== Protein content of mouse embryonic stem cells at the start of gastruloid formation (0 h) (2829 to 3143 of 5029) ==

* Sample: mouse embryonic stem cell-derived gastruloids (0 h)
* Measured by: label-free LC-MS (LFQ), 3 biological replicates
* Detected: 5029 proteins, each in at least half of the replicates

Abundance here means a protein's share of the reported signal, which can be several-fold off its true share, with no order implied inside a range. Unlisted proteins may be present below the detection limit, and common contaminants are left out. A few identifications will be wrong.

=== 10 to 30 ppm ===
gene	protein
2700097O09Rik	RIKEN cDNA 2700097O09 gene
Abcb7	Iron-sulfur clusters transporter ABCB7, mitochondrial
Abcf3	ATP-binding cassette sub-family F member 3
Abr	Active breakpoint cluster region-related protein
Acbd3	Golgi resident protein GCP60
Acot8	Acyl-coenzyme A thioesterase 8
Adissp	Adipose-secreted signaling protein
Ahsa2	Activator of 90 kDa heat shock protein ATPase homolog 2
Aim2	Interferon-inducible protein AIM2
Aip	AH receptor-interacting protein
Ak6	Adenylate kinase isoenzyme 6
Akap8l	A-kinase anchor protein 8-like
Alkbh5	RNA demethylase ALKBH5
Ankhd1	Ankyrin repeat and KH domain containing 1
Anxa5	Annexin A5
Apeh	Acylamino-acid-releasing enzyme
Arfgap2	ADP-ribosylation factor GTPase-activating protein 2
Arfip1	Arfaptin-1
Arhgap12	Rho GTPase-activating protein 12
Arhgap17	Rho GTPase-activating protein 17
Arl6	ADP-ribosylation factor-like protein 6
Atg5	Autophagy protein 5
Atp6v1d	V-type proton ATPase subunit D
Atpaf2	ATP synthase mitochondrial F1 complex assembly factor 2
Bag1	BAG family molecular chaperone regulator 1
Baiap2	BAR/IMD domain-containing adapter protein 2
Bcam	Basal cell adhesion molecule
Bcl2l13	Bcl-2-like protein 13
Bid	BH3-interacting domain death agonist
Bphl	Serine hydrolase BPHL
Brd3	Bromodomain-containing protein 3
Camk2b	Calcium/calmodulin-dependent protein kinase type II subunit beta
Capn1	Calpain-1 catalytic subunit
Capn5	Calpain-5
Capns1	Calpain small subunit 1
Carhsp1	Calcium-regulated heat stable protein 1
Ccnt1	Cyclin-T1
Ccs	Copper chaperone for superoxide dismutase
Ccz1	Vacuolar fusion protein CCZ1 homolog
Cdc42bpb	Serine/threonine-protein kinase MRCK beta
Cdkn2aip	CDKN2A-interacting protein
Cfap20	Cilia- and flagella-associated protein 20
Cfl2	Cofilin-2
Chchd10	CHCH domain-containing protein
Chd1l	Chromodomain-helicase-DNA-binding protein 1-like
Chek2	Serine/threonine-protein kinase Chk2
Chmp5	Charged multivesicular body protein 5
Cisd2	CDGSH iron-sulfur domain-containing protein 2
Ckmt1	Creatine kinase U-type, mitochondrial
Clp1	Polyribonucleotide 5'-hydroxyl-kinase Clp1
Clybl	Citramalyl-CoA lyase, mitochondrial
Cnot11	CCR4-NOT transcription complex subunit 11
Cnot8	CCR4-NOT transcription complex subunit 8
Coa7	Cytochrome c oxidase assembly factor 7
Cog1	Conserved oligomeric Golgi complex subunit 1
Cog5	Conserved oligomeric Golgi complex subunit 5
Coq9	Ubiquinone biosynthesis protein COQ9, mitochondrial
Cox15	Heme A synthase COX15
Cox7a2l	Cytochrome c oxidase subunit 7A2-like, mitochondrial
Crot	Peroxisomal carnitine O-octanoyltransferase
Crtap	Cartilage-associated protein
Csk	Tyrosine-protein kinase CSK
Cstf2t	Cleavage stimulation factor subunit 2 tau variant
Cwf19l2	CWF19-like protein 2
Cyp20a1	Cytochrome P450 20A1
Czib	CXXC motif containing zinc binding protein
Dcaf7	DDB1- and CUL4-associated factor 7
Dcp1a	mRNA-decapping enzyme 1A
Ddah1	N(G),N(G)-dimethylarginine dimethylaminohydrolase 1
Decr1	2,4-dienoyl-CoA reductase [(3E)-enoyl-CoA-producing], mitochondrial
Degs1	Sphingolipid delta(4)-desaturase DES1
Dhrs1	Dehydrogenase/reductase SDR family member 1
Dhrs4	Dehydrogenase/reductase SDR family member 4
Dnajc17	DnaJ homolog subfamily C member 17
Dph5	Diphthine methyl ester synthase
Dr1	Protein Dr1
Dtd1	D-aminoacyl-tRNA deacylase 1
Dus2	tRNA-dihydrouridine(20) synthase [NAD(P)+]-like
Ecd	Protein ecdysoneless homolog
Elavl2	ELAV-like protein
Elmo1	Engulfment and cell motility protein 1
Elp4	Elongator complex protein 4
Emsy	BRCA2-interacting transcriptional repressor EMSY
Engase	Cytosolic endo-beta-N-acetylglucosaminidase
Eny2	Transcription and mRNA export factor ENY2
Ep400	E1A-binding protein p400
Epb41l5	Band 4.1-like protein 5
Epn2	Epsin-2
Eps8l2	Epidermal growth factor receptor kinase substrate 8-like protein 2
Esco2	N-acetyltransferase ESCO2
Esyt2	Extended synaptotagmin-2
Exoc1	Exocyst complex component 1
Fam3c	Protein FAM3C
Fam91a1	Protein FAM91A1
Fbxo21	F-box only protein 21
Fcsk	L-fucose kinase
Fkbp11	Peptidyl-prolyl cis-trans isomerase FKBP11
Fkbp6	Inactive peptidyl-prolyl cis-trans isomerase FKBP6
Flot1	Flotillin-1
Fn3krp	Ketosamine-3-kinase
Fsaf1	40S small subunit processome assembly factor 1
Galk2	N-acetylgalactosamine kinase
Galnt2	Polypeptide N-acetylgalactosaminyltransferase 2
Gatd3	Glutamine amidotransferase-like class 1 domain-containing protein 3, mitochondrial
Gcsh	Glycine cleavage system H protein, mitochondrial
Ghitm	Growth hormone-inducible transmembrane protein
Gins1	DNA replication complex GINS protein PSF1
Gk	Glycerol kinase
Gli2	Zinc finger protein GLI2
Glipr2	Golgi-associated plant pathogenesis-related protein 1
Gm6871	Predicted gene 6871
Gmpr2	GMP reductase 2
Gng5	Guanine nucleotide-binding protein G(I)/G(S)/G(O) subunit gamma-5
Golga5	Golgin subfamily A member 5
Gosr1	Golgi SNAP receptor complex member 1
Gprasp1	G-protein coupled receptor-associated sorting protein 1
Grk2	Beta-adrenergic receptor kinase 1
Gstz1	Maleylacetoacetate isomerase
H1-6	Histone H1t
Haus3	HAUS augmin-like complex subunit 3
Haus6	HAUS augmin-like complex, subunit 6
Hddc2	5'-deoxynucleotidase HDDC2
Heatr5b	HEAT repeat-containing protein 5B
Hectd1	E3 ubiquitin-protein ligase HECTD1
Hmgb3	High mobility group protein B3
Hmgn1	Non-histone chromosomal protein HMG-14
Hmgn5	High mobility group nucleosome-binding domain-containing protein 5
Hspa1a/Hspa1b	Heat shock 70 kDa protein 1A
Ints10	Integrator complex subunit 10
Ints5	Integrator complex subunit 5
Ints6	Integrator complex subunit 6
Isg20l2	Interferon-stimulated 20 kDa exonuclease-like 2
Ist1	IST1 homolog
Itch	E3 ubiquitin-protein ligase Itchy
Itpr1	Inositol 1,4,5-trisphosphate-gated calcium channel ITPR1
Kgd4	Alpha-ketoglutarate dehydrogenase component 4
Khdrbs3	KH domain-containing, RNA-binding, signal transduction-associated protein 3
Kifbp	KIF-binding protein
Klhdc4	Kelch domain-containing protein 4
Knop1	Lysine-rich nucleolar protein 1
L3mbtl2	Lethal(3)malignant brain tumor-like protein 2
Larp4b	La-related protein 4B
Lgals3	Galectin-3
Lgmn	Legumain
Limk2	LIM domain kinase 2
Lrba	Lipopolysaccharide-responsive and beige-like anchor protein
Lrrc57	Leucine-rich repeat-containing protein 57
Map7	Ensconsin
Mapre2	Microtubule-associated protein RP/EB family member 2
Mecr	Enoyl-[acyl-carrier-protein] reductase, mitochondrial
Med23	Mediator of RNA polymerase II transcription subunit 23
Mettl13	eEF1A lysine and N-terminal methyltransferase
Mettl2	tRNA N(3)-cytidine methyltransferase METTL2
Mfn1	Mitofusin-1
Mical1	[F-actin]-monooxygenase MICAL1
Mlh1	DNA mismatch repair protein Mlh1
Mob1b	MOB kinase activator 1B
Morc1	MORC family CW-type zinc finger protein 1
Mospd2	Motile sperm domain-containing protein 2
Mrfap1	MORF4 family-associated protein 1
Mrpl17	Large ribosomal subunit protein bL17m
Mrpl44	Large ribosomal subunit protein mL44
Mrpl47	Large ribosomal subunit protein uL29m
Mrps15	Small ribosomal subunit protein uS15m
Mrps16	Small ribosomal subunit protein bS16m
Mrps26	Small ribosomal subunit protein mS26
Mrps6	Small ribosomal subunit protein bS6m
Mtif2	Translation initiation factor IF-2, mitochondrial
Mybl2	Myb-related protein B
Naa16	N-alpha-acetyltransferase 16, NatA auxiliary subunit
Naf1	H/ACA ribonucleoprotein complex non-core subunit NAF1
Ncdn	Neurochondrin
Nck1	SH2/SH3 adapter protein Nck1
Ncstn	Nicastrin
Ndc80	Kinetochore protein NDC80 homolog
Ndufa5	NADH dehydrogenase [ubiquinone] 1 alpha subcomplex subunit 5
Ndufb1	NADH dehydrogenase [ubiquinone] 1 beta subcomplex subunit 1
Ndufb6	NADH dehydrogenase [ubiquinone] 1 beta subcomplex subunit 6
Ndufs5	NADH dehydrogenase [ubiquinone] iron-sulfur protein 5
Nedd8	Ubiquitin-like protein NEDD8
Nfs1	Cysteine desulfurase
Nipbl	Nipped-B-like protein
Nrbp1	Nuclear receptor-binding protein
Nsun5	28S rRNA (cytosine-C(5))-methyltransferase
Nt5c2	Cytosolic purine 5'-nucleotidase
Nudt9	ADP-ribose pyrophosphatase, mitochondrial
Nxn	Nucleoredoxin
Ovca2	Esterase OVCA2
Pbk	Lymphokine-activated killer T-cell-originated protein kinase
Pcgf6	Polycomb group RING finger protein 6
Pcyox1	Prenylcysteine oxidase 1
Pdia5	Protein disulfide-isomerase A5
Pdlim7	PDZ and LIM domain protein 7
Pef1	Peflin
Pgs1	CDP-diacylglycerol--glycerol-3-phosphate 3-phosphatidyltransferase, mitochondrial
Phip	PH-interacting protein
Pi4ka	Phosphatidylinositol 4-kinase alpha
Pigs	GPI-anchor transamidase component PIGS
Pisd	Phosphatidylserine decarboxylase proenzyme, mitochondrial
Pkp2	Plakophilin-2
Plod3	Multifunctional procollagen lysine hydroxylase and glycosyltransferase LH3
Plxna1	Plexin-A1
Plxnb2	Plexin-B2
Pms1	PMS1 homolog 1, mismatch repair system component
Pnpo	Pyridoxine-5'-phosphate oxidase
Pole2	DNA polymerase epsilon subunit 2
Polr1g	DNA-directed RNA polymerase I subunit RPA34
Polr2d	DNA-directed RNA polymerase II subunit RPB4
Polr3a	DNA-directed RNA polymerase
Pou2f1/Pou2f3	POU domain, class 2, transcription factor 1
Ppfia1	Ppfia1 protein
Pphln1	Periphilin-1
Ppil2	RING-type E3 ubiquitin-protein ligase PPIL2
Ppil3	Peptidyl-prolyl cis-trans isomerase-like 3
Ppil4	Peptidyl-prolyl cis-trans isomerase-like 4
Pqbp1	Polyglutamine-binding protein 1
Prcc	Papillary Renal Cell carcinoma (Translocation-associated)
Preb	Guanine nucleotide-exchange factor SEC12
Prkaa1	5'-AMP-activated protein kinase catalytic subunit alpha-1
Prorsd1	Prolyl-tRNA synthetase associated domain-containing protein 1
Prxl2a	Peroxiredoxin-like 2A
Psap	Prosaposin
Psmc3ip	Homologous-pairing protein 2 homolog
Psmg4	Proteasome assembly chaperone 4
Pum2	Pumilio homolog 2
Pus10	tRNA pseudouridine synthase Pus10
Pwwp3a	PWWP domain-containing DNA repair factor 3A
Pycr1	Pyrroline-5-carboxylate reductase 1, mitochondrial
Rab21	Ras-related protein Rab-21
Rab3gap1	Rab3 GTPase-activating protein catalytic subunit
Rab5b	Ras-related protein Rab-5B
Rabif	Guanine nucleotide exchange factor MSS4
Rad51	DNA repair protein RAD51 homolog 1
Rap1gds1	Rap1 GTPase-GDP dissociation stimulator 1
Rbbp9	Serine hydrolase RBBP9
Rbfox2/Rbfox1	RNA binding protein fox-1 homolog 2
Rbm42	RNA-binding protein 42
Rbm6	RNA binding motif protein 6
Reps1	RalBP1-associated Eps domain-containing protein 1
Rex1bd	Required for excision 1-B domain-containing protein
Rexo2	Oligoribonuclease, mitochondrial
Rimoc1	RAB7A-interacting MON1-CCZ1 complex subunit 1
Rnaseh2b	Ribonuclease H2 subunit B
Rngtt	mRNA-capping enzyme
Rprd1a	Regulation of nuclear pre-mRNA domain-containing protein 1A
Rragc	Ras-related GTP-binding protein C
Rybp	RING1 and YY1-binding protein
Sall1	Sal-like protein 1
Sap30bp	SAP30-binding protein
Scaf11	SR-related CTD-associated factor 11
Sccpdh	Saccharopine dehydrogenase-like oxidoreductase
Scly	Selenocysteine lyase
Sco1	Protein SCO1 homolog, mitochondrial
Sde2	Splicing regulator SDE2
Sec62	Translocation protein SEC62
Serpinb6c	Serpinb6c protein
Setd1a	Histone-lysine N-methyltransferase SETD1A
Sf3b5	Splicing factor 3B subunit 5
Sinhcaf	SIN3-HDAC complex-associated factor
Slc1a5	Neutral amino acid transporter B(0)
Smap1	Stromal membrane-associated protein 1
Smarcd2	SWI/SNF-related matrix-associated actin-dependent regulator of chromatin subfamily D member 2
Smc5	Structural maintenance of chromosomes protein 5
Smn1	Survival motor neuron protein
Snf8	Vacuolar-sorting protein SNF8
Sorl1	Sortilin-related receptor
Spag5	Sperm-associated antigen 5
Spats2	Spermatogenesis-associated serine-rich protein 2
Spc25	Kinetochore protein Spc25
Spice1	Spindle and centriole-associated protein 1
Srcap	Snf2-related CREBBP activator protein
Srgap2	SLIT-ROBO Rho GTPase-activating protein 2
Srp9	Signal recognition particle 9 kDa protein
Srpra	Signal recognition particle receptor subunit alpha
Strn3	Striatin-3
Tarbp2	RISC-loading complex subunit TARBP2
Tcl1a	T-cell leukemia/lymphoma protein 1A
Tdp2	Tyrosyl-DNA phosphodiesterase 2
Tfe3	Transcription factor E3
Thoc7	THO complex subunit 7 homolog
Tkfc	Triokinase/FMN cyclase
Tmem165	Putative divalent cation/proton antiporter TMEM165
Tmem43	Transmembrane protein 43
Tmem97	Sigma intracellular receptor 2
Tollip	Toll-interacting protein
Tor1aip2	Torsin-1A-interacting protein 2, isoform IFRG15
Trim27	Zinc finger protein RFP
Triml2	TU4 isoform A
Trir	Telomerase RNA component interacting RNase
Trmt61a	tRNA (adenine(58)-N(1))-methyltransferase catalytic subunit TRMT61A
Ttc4	Tetratricopeptide repeat protein 4
Ttc5	Tetratricopeptide repeat protein 5
Tubgcp3	Gamma-tubulin complex component 3
Txndc9	Thioredoxin domain-containing protein 9
Txnl4a	Thioredoxin-like protein 4A
Ube2s	Ubiquitin-conjugating enzyme E2 S
Upf3b	UPF3 regulator of nonsense transcripts homolog B (yeast)
Virma	Protein virilizer homolog
Vps35l	VPS35 endosomal protein-sorting factor-like
Washc2	WASH complex subunit 2
Wasl	Actin nucleation-promoting factor WASL
Wdfy1	WD repeat and FYVE domain-containing protein 1
Wdr26	WD repeat-containing protein 26
Wdr4	tRNA (guanine-N(7)-)-methyltransferase non-catalytic subunit WDR4
Wdr89	WD repeat-containing protein 89
Yif1b	Protein YIF1B
Yrdc	Threonylcarbamoyl-AMP synthase
Zc3h4	Zinc finger CCCH domain-containing protein 4
Zfp997	Uncharacterized protein
Znf106	Zinc finger protein 106
Znf326	DBIRD complex subunit ZNF326
Znf830	Zinc finger protein 830
Znhit6	Box C/D snoRNA protein 1
Znrd2	Protein ZNRD2
Zscan10	Zinc finger and SCAN domain-containing protein 10